# GALNT15 Polypeptide N-acetylgalactosaminyltransferase 15, Homo sapiens [Q8N3T1]

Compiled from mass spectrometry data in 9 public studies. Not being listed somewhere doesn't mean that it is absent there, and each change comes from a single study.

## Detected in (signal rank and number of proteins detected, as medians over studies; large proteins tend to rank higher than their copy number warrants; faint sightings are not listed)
  soleus muscle; #2100 of 5800 (1 study)
  articular chondrocytes; #3000 of 7200 (1 study)
  pancreas; #3700 of 6200 (1 study)
  endothelial colony forming cells; #5600 of 8300 (1 study)

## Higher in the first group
  NP-40-insoluble fraction of human IMR90 lung fibroblasts | replicative senescent vs proliferative, both ATP-supplemented | quantified only in Senescent ATP (n=4)
  human IMR90 lung fibroblasts | replicative senescence vs proliferative | 2.2-fold (n=4)
  human IMR90 lung fibroblasts | replicative senescence vs proliferative, both treated with 8 uM Bortezomib for 4 h | 1.5-fold (n=4)
  human WI-38 fibroblast cells | aging vs control | 4.9-fold

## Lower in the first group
  proliferative early-passage human IMR90 lung fibroblasts | serum starvation (0.01% FBS, 1 day) vs complete medium | quantified only in untreated (n=3)
  human induced pluripotent stem cells 201B7 vs human dermal fibroblasts HDF1388 in culture | iPSC 201B7 vs parental dermal fibroblasts | quantified only in Fibroblasts (n=3)

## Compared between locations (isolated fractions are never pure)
  Homo sapiens cerebrospinal fluid | extracellular vesicles vs input CSF | 4.8-fold higher (n=2, technical repeats)
  Homo sapiens foreskin fibroblasts | nuclear vs cytoplasmic fraction, mock-infected | quantified only in Nucleus mock (n=3)